## Homo sapiens Apolipoprotein L6 (APOL6)

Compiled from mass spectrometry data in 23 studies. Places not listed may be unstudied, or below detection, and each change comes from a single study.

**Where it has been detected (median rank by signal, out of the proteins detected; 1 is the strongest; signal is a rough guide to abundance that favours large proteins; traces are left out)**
lymphoma cell lines — #1600 of 9100 (1 study)
CD4+ T cells — #3800 of 7700 (1 study)
monocyte-derived macrophages — #3800 of 5800 (1 study)
OCI-Ly1 cells — #4700 of 7900 (1 study)
HFFF-TERT fibroblasts (Homo sapiens with human cytomegalovirus) — #4800 of 7300 (1 study)

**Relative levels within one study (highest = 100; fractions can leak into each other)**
thyroid cancer cells 100, stomach cancer cell lines 37, prostate cancer cell lines 22, soft tissue cancer cell lines 10
HCC1954 cells 100, HCC70 cells 97, HCC1569 cells 94, HCC1937 cells 92, down to LCC2 cells 32
SUM149PT cells 100, MDA-MB-157 cells 80, BT-20 cells 62, HCC1143 cells 58, down to MCF7 cells 35
TALL-104 cells 100, MOLT-16 cells 71, MOLT-17 cells 62, COG-LL-317 cells 50, down to Jurkat cells 16

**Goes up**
interferon gamma vs untreated, in cultured human brain endothelial cells: quantified only in Brain IFNγ (n=3)
ancestral SARS-CoV-2 (3 days) vs UV-inactivated ancestral virus, in human Calu-3 lung adenocarcinoma cells: 1.9x (n=3)
ancestral SARS-CoV-2 (3 days) vs not infected, in human Calu-3 lung adenocarcinoma cells: 1.8x (n=3)
alpha variant SARS-CoV-2 (3 days) vs not infected, in human Calu-3 lung adenocarcinoma cells: 2x (n=3)
ancestral SARS-CoV-2 (7 days) vs UV-inactivated ancestral virus, in human Calu-3 lung adenocarcinoma cells: 1.3x (n=3); this study has 2 more such comparisons
interferon gamma vs untreated, in cultured human cardiac endothelial cells: quantified only in Cardiac IFNγ (n=3)
interferon gamma (600 ng/ml, 48 h) vs DMSO vehicle control, in colorectal cancer patient-derived organoid cells expanded in culture: 6.5x (n=3)
Sendai virus (4 h) vs uninfected, in human fibroblast cells: 1.6x (n=2)
Sendai virus (6 h) vs uninfected, in human fibroblast cells: 4.1x (n=2)
Sendai virus (8 h) vs uninfected, in human fibroblast cells: 6.5x (n=2)
MG132 (from 2 h after infection) vs no MG132, in vaccinia virus infection at 12 h, in human HFFF-TERT fibroblasts: 6.7x (n=3)
elesclomol with CuCl2 vs vehicle (DMSO), in human HT-1080 fibrosarcoma cells: 1.4x (n=3)
M1 polarization (LPS + IFN-gamma) vs M2 polarization (IL-4 + IL-13), in in vitro polarized macrophages derived from blood monocytes of healthy donors: quantified only in M1 macrophages (n=3)
IFN-γ (24 h) vs no IFN-γ, both with negative control siRNA, in human NCI-H1944 lung adenocarcinoma cells: 2x (n=3)
IFN-γ (48 h) vs no IFN-γ, both with negative control siRNA, in human NCI-H1944 lung adenocarcinoma cells: 2.1x (n=3)
IFN-γ (24 h) vs no IFN-γ, both with PTP4A1 siRNA, in human NCI-H1944 lung adenocarcinoma cells: 1.9x (n=3)
IFN-γ (48 h) vs no IFN-γ, both with PTP4A1 siRNA, in human NCI-H1944 lung adenocarcinoma cells: 3x (n=3)
5 uM brequinar (24 h) vs DMSO, in human PaTu-8902 pancreatic cancer cells: 1.5x (n=3)
rosiglitazone vs DMSO (4 days), in in vitro differentiated human SGBS adipocytes: 3.5x (n=4)
10 µM TBBPS vs DMSO (4 days), in in vitro differentiated human SGBS adipocytes: 2.1x (n=4)
rosiglitazone vs DMSO (8 days), in in vitro differentiated human SGBS adipocytes: 5x (n=3)
10 µM TBBPS vs DMSO (8 days), in in vitro differentiated human SGBS adipocytes: 3.4x (n=4)
10 µM TCBPS vs DMSO (8 days), in in vitro differentiated human SGBS adipocytes: 2.8x (n=4)
hypoxia vs normoxia, both at pH 6.4, in human SW1222 colorectal cancer cells: 2.6x (n=3)
acidic pH 6.4 vs pH 7.4, both in hypoxia, in human SW1222 colorectal cancer cells: 3.6x (n=3)
interferon alpha (10 ng/mL, 16 h) vs untreated, in human THP-1 monocytic cells: 2.2x (n=3)

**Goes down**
2-bromopalmitate vs DMSO vehicle, in PMA-differentiated human THP-1 macrophages stimulated with LPS and IFNγ for 3 h: 5.1x (n=3)

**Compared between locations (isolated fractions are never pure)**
membrane/organelle fraction vs cytosol, resting cells, in Homo sapiens CD4+ T cells: 3.6x higher (n=3)

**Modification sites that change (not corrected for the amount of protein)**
K179 GlyGly(K) remnant of ubiquitin and ISG15 conjugation (Q9BWW8): ISG15 knockdown vs control, in lipid droplets isolated from oleic acid-treated, Mycobacterium tuberculosis-infected human THP-1 macrophages: 1.9x lower (n=3)
K231 GlyGly(K) remnant of ubiquitin and ISG15 conjugation (Q9BWW8): ISG15 knockdown vs control, in lipid droplets isolated from oleic acid-treated, Mycobacterium tuberculosis-infected human THP-1 macrophages: 2.2x lower (n=3)